== Mus musculus Nhsl2 NHS-like protein 2 ==

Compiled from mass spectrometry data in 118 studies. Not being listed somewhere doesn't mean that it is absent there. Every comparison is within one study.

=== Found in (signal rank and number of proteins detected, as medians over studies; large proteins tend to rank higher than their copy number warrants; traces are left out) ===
• bone marrow neutrophils [rank 730 of 4000 (3 studies, 700 to 1200)]
• bone marrow inflammatory monocytes [rank 1200 of 6700 (1 study)]
• leukemia stem cells [rank 1300 of 6100 (2 studies, 750 to 1900)]
• nucleus pulposus [rank 1200 of 4300 (1 study)]
• AML cells [rank 1500 of 5600 (1 study)]
• blood basophils [rank 1200 of 3700 (1 study)]
• synovial fluid cells [rank 1200 of 3100 (1 study)]
• dentate gyrus [rank 1400 of 3800 (2 studies, 1300 to 1500)]
• femur [rank 1800 of 6200 (1 study)]
• blood myeloid cells [rank 1900 of 6000 (1 study)]
• pelvis [rank 1900 of 6100 (1 study)]
• bone marrow monocytes [rank 1600 of 4100 (1 study)]
• forearm bone [rank 2000 of 6400 (1 study)]
• glomerular endothelial cells [rank 1700 of 4000 (1 study)]
• peritoneal exudate cells [rank 1900 of 4700 (1 study)]
• lung neutrophils [rank 1800 of 3800 (1 study)]
• bEnd.3 cells [rank 2200 of 5300 (2 studies, 1400 to 3000)]
• striatum [rank 2400 of 6100 (6 studies, 1700 to 4700)]
• olfactory bulb [rank 2300 of 5200 (2 studies, 1700 to 3000)]
• calvaria [rank 2200 of 4600 (1 study)]
• prefrontal cortex [rank 2600 of 5700 (2 studies, 2100 to 3100)]
• brain endothelial cells [rank 2800 of 6400 (2 studies, 2600 to 2900)]
• subcutaneous white adipose tissue [rank 2900 of 6900 (2 studies, 1200 to 4600)]
• peritoneal macrophages [rank 2900 of 6800 (1 study)]
• cerebral cortex [rank 3000 of 6900 (4 studies, 1900 to 4500)]
• cerebellum [rank 2900 of 6600 (5 studies, 2600 to 4400)]
• hippocampus [rank 2600 of 5100 (22 studies, middle half 2300 to 3000)]
• Hoxb8-derived neutrophils [rank 2300 of 3900 (1 study)]
• frontal cortex [rank 2700 of 5400 (2 studies, 2600 to 2700)]
• ovary [rank 3300 of 7900 (1 study)]
• thalamus [rank 3500 of 8800 (1 study)]
• kidney [rank 3100 of 6600 (6 studies, 2100 to 5300)]
• heart [rank 2700 of 4900 (2 studies, 2400 to 3000)]
• liver sinusoidal endothelial cells [rank 3100 of 6500 (1 study)]
• subcutaneous adipose tissue [rank 3800 of 8700 (1 study)]
• glomeruli [rank 4100 of 9700 (1 study)]
• lineage-negative bone marrow cells [rank 2600 of 4000 (1 study)]
• cortical neurons [rank 3900 of 8600 (1 study)]
• brain [rank 3400 of 6600 (20 studies, middle half 2900 to 4100)]
• γδT17 cells [rank 3400 of 6100 (1 study)]
• glomerulus [rank 3500 of 6300 (3 studies, 610 to 3500)]
• hypothalamus [rank 3400 of 6000 (1 study)]
• visceral adipose tissue [rank 4200 of 8700 (1 study)]
• peritoneal mast cells [rank 3100 of 4700 (1 study)]
• nucleus accumbens [rank 3300 of 5400 (1 study)]
• splenic red pulp macrophages [rank 3700 of 6400 (1 study)]
• brown adipose tissue [rank 3900 of 6600 (2 studies, 3600 to 4300)]
• kidney tubules [rank 4200 of 6600 (1 study)]
• forebrain [rank 4500 of 7600 (1 study)]
• spleen [rank 4600 of 7500 (3 studies, 2900 to 4700)]
• lung [rank 4500 of 7000 (7 studies, 2800 to 6200)]
• bone marrow-derived macrophages [rank 4900 of 7800 (1 study)]
• retina [rank 5100 of 7700 (1 study)]
• blood progenitor cells [rank 5300 of 8300 (1 study)]
• podocytes [rank 5200 of 7400 (1 study)]
• kidney glomerulus [rank 6000 of 8800 (1 study)]

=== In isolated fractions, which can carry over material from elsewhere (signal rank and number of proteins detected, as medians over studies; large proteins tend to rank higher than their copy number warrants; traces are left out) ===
• bone marrow neutrophils, neutrophil extracellular traps [rank 280 of 4600 (1 study)]
• bone marrow neutrophils, neutrophil extracellular traps (Mus musculus with SFTS virus) [rank 460 of 4200 (1 study)]
• cerebral cortex, synaptoneurosomes [rank 1900 of 8600 (1 study)]

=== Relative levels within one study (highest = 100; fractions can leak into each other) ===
• glomerular endothelial cells 100
• liver 100, kidney 62, brain 31
• cerebellum 100, hippocampus 67, cerebral cortex 44
• brain 100, kidney 96, liver 57
• fractions of neural stem cells: nucleus 100, whole 19, cytosol 13
• septum 100, hippocampus 93, striatum 78, cerebellum 73, down to tectum 43

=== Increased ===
• 4 weeks vs 1 week of age, in brain of C57BL/6J mice: 1.8× (n=9)
• day 4 neutrophils vs day 0 progenitors, control cells, in neutrophils differentiated from mouse Hoxb8 cells for 4 days vs mouse Hoxb8 cell-derived progenitors, before differentiation: 3× (n=3)
• sepsis-associated acute kidney injury vs sepsis without kidney injury, both 24 h after LPS, in kidney of adult male C57BL/6 mice: 1.7× (n=6)

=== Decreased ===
• GATA-2 -77 enhancer mutant vs wild type, in FACS-sorted blood progenitor cells from mice: 2.1× (n=3)
• methyl beta-cyclodextrin (6 h) vs vehicle, in membrane fraction of bone marrow cells from INR leukemic mice cultured ex vivo: 1.7× (n=3)
• methyl beta-cyclodextrin (24 h) vs vehicle, in membrane fraction of bone marrow cells from INR leukemic mice cultured ex vivo: 1.7× (n=3)
• Compound 27 Elovl1 inhibitor (5 days) vs vehicle, in cytoplasmic fraction of bone marrow cells from INR leukemic mice co-cultured with bone marrow endothelial cells: 1.7× (n=3)
• NMDA-induced chemical LTD vs untreated, in primary cortical neurons cultured from E16.5 C57BL/6 mouse embryos: 1.4× (n=4)
• AML1-ETO-driven vs MLL-AF9-driven leukemia, in leukemia stem cell-enriched GFP+Kit+ bone marrow cells from mice transplanted with LSK cells transduced with an oncogene: 2.7× (n=4)

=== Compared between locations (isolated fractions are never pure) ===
• isolated brain endothelial cells vs full brain tissue, in Mus musculus: 2.8× higher (n=4)
• hippocampus vs cerebral cortex, in Mus musculus: 2.2× higher (n=16)
• kidney vs brain, in Mus musculus: 2× higher (n=2)
• kidney vs liver, ZT4, in Mus musculus nuclear extract: quantified only in Kidney ZT4 (n=3)
• liver vs brain, in Mus musculus: 3.2× higher (n=2)
• liver vs brain, in Mus musculus: 1.8× lower (n=2)
• nucleus vs whole cell input, in mouse neural stem cells: 5.2× higher (n=4)
• nucleus vs cytosol, in mouse neural stem cells: 6.4× higher (n=4)
• podocytes vs endothelial cells, in Mus musculus: quantified only in endothelial (n=5)

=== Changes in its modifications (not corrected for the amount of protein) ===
• S1067 phosphorylation (B1AXH1): insulin (100 nM, 10 min) vs no insulin, in antimycin A-treated cells, in mouse 3T3-L1 adipocytes differentiated in culture: 3.4× higher (n=4)
• S1067 phosphorylation (B1AXH1): chronic insulin vs untreated, both insulin-stimulated, in mouse 3T3-L1 adipocytes differentiated in culture: 2× lower (n=4)
• S1208 phosphorylation (B1AXH1): antimycin A vs untreated, both insulin-stimulated, in mouse 3T3-L1 adipocytes differentiated in culture: 1.7× lower (n=4)
• S305 phosphorylation (B1AXH1): insulin (100 nM, 10 min) vs no insulin, in MPQ-treated cells, in mouse 3T3-L1 adipocytes differentiated in culture: 2× lower (n=4)
• S305 phosphorylation (B1AXH1): dexamethasone vs untreated, both insulin-stimulated, in mouse 3T3-L1 adipocytes differentiated in culture: 3.2× lower (n=4)
• S341 phosphorylation (B1AXH1): high KCl (56 mM, 5 min) vs low KCl (5.6 mM, 5 min), in cultured hippocampal neurons from mouse embryos (DIV21): 3.5× lower (n=4)
• S499 phosphorylation (B1AXH1): insulin stimulation vs no insulin, both untreated, in 3T3-L1 adipocytes differentiated in culture from fibroblasts: 2.9× higher (n=4)
• S499 phosphorylation (B1AXH1): insulin (100 nM, 10 min) vs no insulin, in control cells, in mouse 3T3-L1 adipocytes differentiated in culture: 2.6× higher (n=6)
• S499 phosphorylation (B1AXH1): insulin (100 nM, 10 min) vs no insulin, in MPQ-treated cells, in mouse 3T3-L1 adipocytes differentiated in culture: 2.7× higher (n=4)
• S499 phosphorylation (B1AXH1): HBSS starvation (1 h) vs fed DMEM, in ULK1-re-expressing cells, in ULK1/ULK2 double knockout mouse embryonic fibroblasts: 2.2× lower (n=5)
• S499 phosphorylation (B1AXH1): pilocarpine-induced status epilepticus vs mock treatment, both 4 h after, diazepam given to both, in hippocampus of adult male C57BL/6N mice: 1.5× lower (n=4)
• S800 phosphorylation (B1AXH1): insulin (100 nM, 10 min) vs no insulin, in control cells, in mouse 3T3-L1 adipocytes differentiated in culture: 4× higher (n=6)
• S800 phosphorylation (B1AXH1): chronic insulin vs untreated, both insulin-stimulated, in mouse 3T3-L1 adipocytes differentiated in culture: 1.9× lower (n=4)
• S800 phosphorylation (B1AXH1): HBSS starvation (1 h) vs fed DMEM, in ULK1-re-expressing cells, in ULK1/ULK2 double knockout mouse embryonic fibroblasts: 3.5× lower (n=5)
• S800 phosphorylation (B1AXH1): Fgfr2 lacking exon 18 overexpression vs GFP, in mouse NMuMG mammary epithelial cells stably expressing the indicated construct: 2.5× lower (n=4)
• S800 phosphorylation (B1AXH1): Fgfr2 lacking exon 18 vs full-length Fgfr2, in mouse NMuMG mammary epithelial cells stably expressing the indicated construct: 2.3× lower (n=4)
• S846 phosphorylation (B1AXH1): pilocarpine-induced status epilepticus vs mock treatment, both 4 h after, diazepam given to both, in hippocampus of adult male C57BL/6N mice: 1.6× higher (n=4)
• Y1211 phosphotyrosine (B1AXH1): Fgfr2 lacking exon 18 vs full-length Fgfr2, in mouse NMuMG mammary epithelial cells stably expressing the indicated construct: 3× lower (n=3)
• Y849 phosphorylation (B1AXH1): pilocarpine-induced status epilepticus vs mock treatment, both 4 h after, diazepam given to both, in hippocampus of adult male C57BL/6N mice: 1.5× higher (n=4)